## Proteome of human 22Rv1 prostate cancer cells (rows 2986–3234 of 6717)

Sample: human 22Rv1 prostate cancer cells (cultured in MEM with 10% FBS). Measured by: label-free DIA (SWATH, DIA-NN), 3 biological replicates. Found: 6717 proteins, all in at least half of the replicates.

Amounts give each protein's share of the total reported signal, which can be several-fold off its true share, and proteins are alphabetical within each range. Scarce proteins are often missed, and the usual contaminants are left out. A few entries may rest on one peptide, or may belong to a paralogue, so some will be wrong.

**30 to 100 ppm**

| gene | accession | protein |
| --- | --- | --- |
| ACAA2 | P42765 | 3-ketoacyl-CoA thiolase, mitochondrial |
| ACAD11 | Q709F0 | Acyl-CoA dehydrogenase family member 11 |
| ACAP2 | Q15057 | Arf-GAP with coiled-coil, ANK repeat and PH domain-containing protein 2 |
| ACSF3 | Q4G176 | Malonate--CoA ligase ACSF3, mitochondrial |
| AIDA | Q96BJ3 | Axin interactor, dorsalization-associated protein |
| AKAP17A | Q02040 | A-kinase anchor protein 17A |
| ANAPC1 | Q9H1A4 | Anaphase-promoting complex subunit 1 |
| ANAPC7 | Q9UJX3 | Anaphase-promoting complex subunit 7 |
| APP | P05067 | Amyloid-beta precursor protein |
| ARFGAP1 | Q8N6T3 | ADP-ribosylation factor GTPase-activating protein 1 |
| ARHGEF2 | Q92974 | Rho guanine nucleotide exchange factor 2 |
| ARIH2 | O95376 | E3 ubiquitin-protein ligase ARIH2 |
| ARMC8 | Q8IUR7 | Armadillo repeat-containing protein 8 |
| ASCC3 | Q8N3C0 | Activating signal cointegrator 1 complex subunit 3 |
| ASH2L | Q9UBL3 | Set1/Ash2 histone methyltransferase complex subunit ASH2 |
| ASPSCR1 | Q9BZE9 | Tether containing UBX domain for GLUT4 |
| AZGP1 | P25311 | Zinc-alpha-2-glycoprotein |
| BABAM2 | Q9NXR7 | BRISC and BRCA1-A complex member 2 |
| BMS1 | Q14692 | Ribosome biogenesis protein BMS1 homolog |
| C19orf53 | Q9UNZ5 | Leydig cell tumor 10 kDa protein homolog |
| C8orf33 | Q9H7E9 | UPF0488 protein C8orf33 |
| CALD1 | Q05682 | Caldesmon |
| CBX4 | O00257 | E3 SUMO-protein ligase CBX4 |
| CCNK | O75909 | Cyclin-K |
| CD151 | P48509 | CD151 antigen |
| CD9 | P21926 | CD9 antigen |
| CDKN2AIP | Q9NXV6 | CDKN2A-interacting protein |
| CEP170 | Q5SW79 | Centrosomal protein of 170 kDa |
| CEP85L | Q5SZL2 | Centrosomal protein of 85 kDa-like |
| CERS1 | P27544 | Ceramide synthase 1 |
| CLGN | O14967 | Calmegin |
| CLN5 | O75503 | Bis(monoacylglycero)phosphate synthase CLN5 |
| CLPTM1L | Q96KA5 | Lipid scramblase CLPTM1L |
| COG2 | Q14746 | Conserved oligomeric Golgi complex subunit 2 |
| COG6 | Q9Y2V7 | Conserved oligomeric Golgi complex subunit 6 |
| COQ3 | Q9NZJ6 | Ubiquinone biosynthesis O-methyltransferase, mitochondrial |
| COQ7 | Q99807 | NADPH-dependent 3-demethoxyubiquinone 3-hydroxylase, mitochondrial |
| COQ9 | O75208 | Ubiquinone biosynthesis protein COQ9, mitochondrial |
| COTL1 | Q14019 | Coactosin-like protein |
| CPD | O75976 | Carboxypeptidase D |
| CREG1 | O75629 | Protein CREG1 |
| CSTF2T | Q9H0L4 | Cleavage stimulation factor subunit 2 tau variant |
| CTSL | P07711 | Procathepsin L |
| CWF19L1 | Q69YN2 | CWF19-like protein 1 |
| DAPK1 | P53355 | Death-associated protein kinase 1 |
| DDA1 | Q9BW61 | DET1- and DDB1-associated protein 1 |
| DDX41 | Q9UJV9 | Probable ATP-dependent RNA helicase DDX41 |
| DDX59 | Q5T1V6 | Probable ATP-dependent RNA helicase DDX59 |
| DHODH | Q02127 | Dihydroorotate dehydrogenase (quinone), mitochondrial |
| DHX16 | O60231 | Pre-mRNA-splicing factor ATP-dependent RNA helicase DHX16 |
| DHX29 | Q7Z478 | ATP-dependent RNA helicase DHX29 |
| DIS3L2 | Q8IYB7 | DIS3-like exonuclease 2 |
| DNASE2 | O00115 | Deoxyribonuclease-2-alpha |
| DNPEP | Q9ULA0 | Aspartyl aminopeptidase |
| DOCK5 | Q9H7D0 | Dedicator of cytokinesis protein 5 |
| DPM3 | Q9P2X0 | Dolichol-phosphate mannosyltransferase subunit 3 |
| DUS3L | Q96G46 | tRNA-dihydrouridine(47) synthase [NAD(P)(+)]-like |
| EBAG9 | O00559 | Receptor-binding cancer antigen expressed on SiSo cells |
| EFHD2 | Q96C19 | EF-hand domain-containing protein D2 |
| EFL1 | Q7Z2Z2 | Elongation factor-like GTPase 1 |
| EIF1B/EIF1 | O60739 | Eukaryotic translation initiation factor 1b |
| EMC2 | Q15006 | ER membrane protein complex subunit 2 |
| EMC7 | Q9NPA0 | Endoplasmic reticulum membrane protein complex subunit 7 |
| EP400 | Q96L91 | E1A-binding protein p400 |
| EPB41 | P11171 | Protein 4.1 |
| ERGIC2 | Q96RQ1 | Endoplasmic reticulum-Golgi intermediate compartment protein 2 |
| ERLIN1 | O75477 | Erlin-1 |
| ERMP1 | Q7Z2K6 | Endoplasmic reticulum metallopeptidase 1 |
| ETFRF1 | Q6IPR1 | Electron transfer flavoprotein regulatory factor 1 |
| EXOC3 | O60645 | Exocyst complex component 3 |
| EXOC6B | Q9Y2D4 | Exocyst complex component 6B |
| FAHD2A | Q96GK7 | Oxaloacetate tautomerase FAHD2A, mitochondrial |
| FAM91A1 | Q658Y4 | Protein FAM91A1 |
| FLVCR1 | Q9Y5Y0 | Choline/ethanolamine transporter FLVCR1 |
| GATB | O75879 | Glutamyl-tRNA(Gln) amidotransferase subunit B, mitochondrial |
| GCNT1 | Q02742 | Beta-1,3-galactosyl-O-glycosyl-glycoprotein beta-1,6-N-acetylglucosaminyltransferase |
| GGPS1 | O95749 | Geranylgeranyl pyrophosphate synthase |
| GINS1 | Q14691 | DNA replication complex GINS protein PSF1 |
| GINS4 | Q9BRT9 | DNA replication complex GINS protein SLD5 |
| GIPC1 | O14908 | PDZ domain-containing protein GIPC1 |
| GNAQ | P50148 | Guanine nucleotide-binding protein G(q) subunit alpha |
| GORASP1 | Q9BQQ3 | Golgi reassembly-stacking protein 1 |
| GTPBP1 | O00178 | GTP-binding protein 1 |
| HRAS | P01112 | GTPase HRas |
| ID1 | P41134 | DNA-binding protein inhibitor ID-1 |
| IGF2BP2 | Q9Y6M1 | Insulin-like growth factor 2 mRNA-binding protein 2 |
| IMP4 | Q96G21 | U3 small nucleolar ribonucleoprotein protein IMP4 |
| IMPA2 | O14732 | Inositol monophosphatase 2 |
| INTS8 | Q75QN2 | Integrator complex subunit 8 |
| ISCA1 | Q9BUE6 | Iron-sulfur cluster assembly 1 homolog, mitochondrial |
| ITPK1 | Q13572 | Inositol-tetrakisphosphate 1-kinase |
| IWS1 | Q96ST2 | Protein IWS1 homolog |
| LARP4B | Q92615 | La-related protein 4B |
| LCMT1 | Q9UIC8 | Leucine carboxyl methyltransferase 1 |
| LGALS8 | O00214 | Galectin-8 |
| LGALSL | Q3ZCW2 | Galectin-related protein |
| LLGL2 | Q6P1M3 | LLGL scribble cell polarity complex component 2 |
| LNPK | Q9C0E8 | Endoplasmic reticulum junction formation protein lunapark |
| LPP | Q93052 | Lipoma-preferred partner |
| LSR | Q86X29 | Lipolysis-stimulated lipoprotein receptor |
| LUC7L3 | O95232 | Luc7-like protein 3 |
| MACF1 | Q9UPN3 | Microtubule-actin cross-linking factor 1, isoforms 1/2/3/4/5 |
| MAK16 | Q9BXY0 | Protein MAK16 homolog |
| MALSU1 | Q96EH3 | Mitochondrial assembly of ribosomal large subunit protein 1 |
| MAP3K2 | Q9Y2U5 | Mitogen-activated protein kinase kinase kinase 2 |
| MARCHF5 | Q9NX47 | E3 ubiquitin-protein ligase MARCHF5 |
| MECR | Q9BV79 | Enoyl-[acyl-carrier-protein] reductase, mitochondrial |
| MED14 | O60244 | Mediator of RNA polymerase II transcription subunit 14 |
| METTL14 | Q9HCE5 | N(6)-adenosine-methyltransferase non-catalytic subunit METTL14 |
| METTL26 | Q96S19 | Methyltransferase-like 26 |
| MICOS10 | Q5TGZ0 | MICOS complex subunit MIC10 |
| MOV10 | Q9HCE1 | Helicase MOV-10 |
| MROH1 | Q8NDA8 | Maestro heat-like repeat-containing protein family member 1 |
| MRPL42 | Q9Y6G3 | Large ribosomal subunit protein mL42 |
| MSI1 | O43347 | RNA-binding protein Musashi homolog 1 |
| MSI2 | Q96DH6 | RNA-binding protein Musashi homolog 2 |
| MTERF4 | Q7Z6M4 | Transcription termination factor 4, mitochondrial |
| MTG1 | Q9BT17 | Mitochondrial ribosome-associated GTPase 1 |
| MTX1 | Q13505 | Metaxin-1 |
| NAGLU | P54802 | Alpha-N-acetylglucosaminidase |
| NCAPG | Q9BPX3 | Condensin complex subunit 3 |
| NCOA2 | Q15596 | Nuclear receptor coactivator 2 |
| NCOR2 | Q9Y618 | Nuclear receptor corepressor 2 |
| NDUFA3 | O95167 | NADH dehydrogenase [ubiquinone] 1 alpha subcomplex subunit 3 |
| NDUFAB1 | O14561 | Acyl carrier protein, mitochondrial |
| NDUFB8 | O95169 | NADH dehydrogenase [ubiquinone] 1 beta subcomplex subunit 8, mitochondrial |
| NELFA | Q9H3P2 | Negative elongation factor A |
| NEMF | O60524 | Ribosome quality control complex subunit NEMF |
| NGLY1 | Q96IV0 | Peptide-N(4)-(N-acetyl-beta-glucosaminyl)asparagine amidase |
| NIP7 | Q9Y221 | 60S ribosome subunit biogenesis protein NIP7 homolog |
| NME2P1 | O60361 | Putative nucleoside diphosphate kinase |
| NOL7 | Q9UMY1 | U3 small nucleolar RNA-associated protein NOL7 |
| NPC1 | O15118 | NPC intracellular cholesterol transporter 1 |
| NR2C2AP | Q86WQ0 | Nuclear receptor 2C2-associated protein |
| NRM | Q8IXM6 | Nurim |
| NT5C2 | P49902 | Cytosolic purine 5'-nucleotidase |
| NT5C3A | Q9H0P0 | Cytosolic 5'-nucleotidase 3A |
| NT5C3B | Q969T7 | 7-methylguanosine phosphate-specific 5'-nucleotidase |
| NUDT16L1 | Q9BRJ7 | Tudor-interacting repair regulator protein |
| OGT | O15294 | UDP-N-acetylglucosamine--peptide N-acetylglucosaminyltransferase 110 kDa subunit |
| ORC5 | O43913 | Origin recognition complex subunit 5 |
| OSTC | Q9NRP0 | Oligosaccharyltransferase complex subunit OSTC |
| OTUD6B | Q8N6M0 | Deubiquitinase OTUD6B |
| OTULINL | Q9NUU6 | Inactive ubiquitin thioesterase OTULINL |
| PAFAH2 | Q99487 | Platelet-activating factor acetylhydrolase 2, cytoplasmic |
| PAK1IP1 | Q9NWT1 | p21-activated protein kinase-interacting protein 1 |
| PAN2 | Q504Q3 | PAN2-PAN3 deadenylation complex catalytic subunit PAN2 |
| PDE4DIP | Q5VU43 | Myomegalin |
| PDK1 | Q15118 | [Pyruvate dehydrogenase (acetyl-transferring)] kinase isozyme 1, mitochondrial |
| PDPK1 | O15530 | 3-phosphoinositide-dependent protein kinase 1 |
| PDZD11 | Q5EBL8 | PDZ domain-containing protein 11 |
| PECR | Q9BY49 | Peroxisomal trans-2-enoyl-CoA reductase |
| PGGT1B | P53609 | Geranylgeranyl transferase type-1 subunit beta |
| PIGK | Q92643 | GPI-anchor transamidase |
| PMS2 | P54278 | Mismatch repair endonuclease PMS2 |
| POC1B | Q8TC44 | POC1 centriolar protein homolog B |
| POLR2G | P62487 | DNA-directed RNA polymerase II subunit RPB7 |
| POP1 | Q99575 | Ribonucleases P/MRP protein subunit POP1 |
| PPFIA1 | Q13136 | Liprin-alpha-1 |
| PPIC | P45877 | Peptidyl-prolyl cis-trans isomerase C |
| PPIP5K2 | O43314 | Inositol hexakisphosphate and diphosphoinositol-pentakisphosphate kinase 2 |
| PPP1R8 | Q12972 | Nuclear inhibitor of protein phosphatase 1 |
| PPP6R1 | Q9UPN7 | Serine/threonine-protein phosphatase 6 regulatory subunit 1 |
| PPP6R2 | O75170 | Serine/threonine-protein phosphatase 6 regulatory subunit 2 |
| PPWD1 | Q96BP3 | Peptidylprolyl isomerase domain and WD repeat-containing protein 1 |
| PRCC | Q92733 | Proline-rich protein PRCC |
| PRUNE1 | Q86TP1 | Exopolyphosphatase PRUNE1 |
| PSME3IP1 | Q9GZU8 | PSME3-interacting protein |
| PTBP3 | O95758 | Polypyrimidine tract-binding protein 3 |
| PTER | Q96BW5 | N-acetyltaurine hydrolase |
| PTK2B | Q14289 | Protein-tyrosine kinase 2-beta |
| PTPN6 | P29350 | Tyrosine-protein phosphatase non-receptor type 6 |
| PUM1 | Q14671 | Pumilio homolog 1 |
| PYCR3 | Q53H96 | Pyrroline-5-carboxylate reductase 3 |
| Q6ZSR9 | Q6ZSR9 | Uncharacterized protein FLJ45252 |
| QSOX1 | O00391 | Sulfhydryl oxidase 1 |
| QSOX2 | Q6ZRP7 | Sulfhydryl oxidase 2 |
| QTRT2 | Q9H974 | Queuine tRNA-ribosyltransferase accessory subunit 2 |
| RABL2A/RABL2B | Q9UBK7 | Rab-like protein 2A |
| RAC3 | P60763 | Ras-related C3 botulinum toxin substrate 3 |
| RARS2 | Q5T160 | Probable arginine--tRNA ligase, mitochondrial |
| RBBP5 | Q15291 | Retinoblastoma-binding protein 5 |
| RBM28 | Q9NW13 | RNA-binding protein 28 |
| RBM7 | Q9Y580 | RNA-binding protein 7 |
| RETSAT | Q6NUM9 | All-trans-retinol 13,14-reductase |
| RILPL1 | Q5EBL4 | RILP-like protein 1 |
| RNASEH2A | O75792 | Ribonuclease H2 subunit A |
| RNF167 | Q9H6Y7 | E3 ubiquitin-protein ligase RNF167 |
| RPP25L | Q8N5L8 | Ribonuclease P protein subunit p25-like protein |
| RRAGD | Q9NQL2 | Ras-related GTP-binding protein D |
| RRP7A | Q9Y3A4 | Ribosomal RNA-processing protein 7 homolog A |
| RTN4IP1 | Q8WWV3 | NAD(P)H oxidoreductase RTN4IP1, mitochondrial |
| RUSF1 | Q96GQ5 | RUS family member 1 |
| RXRB | P28702 | Retinoic acid receptor RXR-beta |
| S100P | P25815 | Protein S100-P |
| SAFB2 | Q14151 | Scaffold attachment factor B2 |
| SCAMP1 | O15126 | Secretory carrier-associated membrane protein 1 |
| SENP3 | Q9H4L4 | Sentrin-specific protease 3 |
| SERPINB13 | Q9UIV8 | Serpin B13 |
| SLBP | Q14493 | Histone RNA hairpin-binding protein |
| SLC12A2 | P55011 | Solute carrier family 12 member 2 |
| SLC29A1 | Q99808 | Equilibrative nucleoside transporter 1 |
| SLC9A1 | P19634 | Sodium/hydrogen exchanger 1 |
| SNRNP27 | Q8WVK2 | U4/U6.U5 small nuclear ribonucleoprotein 27 kDa protein |
| SPAG7 | O75391 | Sperm-associated antigen 7 |
| SPATS2 | Q86XZ4 | Spermatogenesis-associated serine-rich protein 2 |
| SPTBN2 | O15020 | Spectrin beta chain, non-erythrocytic 2 |
| SSU72 | Q9NP77 | RNA polymerase II subunit A C-terminal domain phosphatase SSU72 |
| STK3 | Q13188 | Serine/threonine-protein kinase 3 |
| STRN4 | Q9NRL3 | Striatin-4 |
| TBP | P20226 | TATA-box-binding protein |
| TCAF1 | Q9Y4C2 | TRPM8 channel-associated factor 1 |
| TCEAL4 | Q96EI5 | Transcription elongation factor A protein-like 4 |
| THOC5 | Q13769 | THO complex subunit 5 |
| TIMM23 | O14925 | Mitochondrial import inner membrane translocase subunit Tim23 |
| TMED1 | Q13445 | Transmembrane emp24 domain-containing protein 1 |
| TMED8 | Q6PL24 | Protein TMED8 |
| TMEM106B | Q9NUM4 | Transmembrane protein 106B |
| TMEM126A | Q9H061 | Transmembrane protein 126A |
| TMEM161A | Q9NX61 | Transmembrane protein 161A |
| TMEM209 | Q96SK2 | Transmembrane protein 209 |
| TMX2 | Q9Y320 | Thioredoxin-related transmembrane protein 2 |
| TP53I11 | O14683 | Tumor protein p53-inducible protein 11 |
| TRA2A | Q13595 | Transformer-2 protein homolog alpha |
| TRIM36 | Q9NQ86 | E3 ubiquitin-protein ligase TRIM36 |
| TRMT11 | Q7Z4G4 | tRNA (guanine(10)-N(2))-methyltransferase TRMT11 |
| TSEN54 | Q7Z6J9 | tRNA-splicing endonuclease subunit Sen54 |
| TSG101 | Q99816 | Tumor susceptibility gene 101 protein |
| TSR1 | Q2NL82 | Pre-rRNA-processing protein TSR1 homolog |
| TSR3 | Q9UJK0 | 18S rRNA aminocarboxypropyltransferase |
| TSSC4 | Q9Y5U2 | U5 small nuclear ribonucleoprotein TSSC4 |
| TUBGCP4 | Q9UGJ1 | Gamma-tubulin complex component 4 |
| UBE4A | Q14139 | Ubiquitin conjugation factor E4 A |
| UBR7 | Q8N806 | Putative E3 ubiquitin-protein ligase UBR7 |
| UQCC5 | Q8WVI0 | Ubiquinol-cytochrome c reductase complex assembly factor 5 |
| UTP20 | O75691 | Small subunit processome component 20 homolog |
| UTP25 | Q68CQ4 | U3 small nucleolar RNA-associated protein 25 homolog |
| VAMP8 | Q9BV40 | Vesicle-associated membrane protein 8 |
| VPS33A | Q96AX1 | Vacuolar protein sorting-associated protein 33A |
| VPS33B | Q9H267 | Vacuolar protein sorting-associated protein 33B |
| VPS53 | Q5VIR6 | Vacuolar protein sorting-associated protein 53 homolog |
| WDR12 | Q9GZL7 | Ribosome biogenesis protein WDR12 |
| WDR26 | Q9H7D7 | WD repeat-containing protein 26 |
| WDR43 | Q15061 | WD repeat-containing protein 43 |
| WIPI2 | Q9Y4P8 | WD repeat domain phosphoinositide-interacting protein 2 |
| ZMIZ2 | Q8NF64 | Zinc finger MIZ domain-containing protein 2 |
| ZMYM3 | Q14202 | Zinc finger MYM-type protein 3 |
| ZW10 | O43264 | Centromere/kinetochore protein zw10 homolog |
| ZWILCH | Q9H900 | Protein zwilch homolog |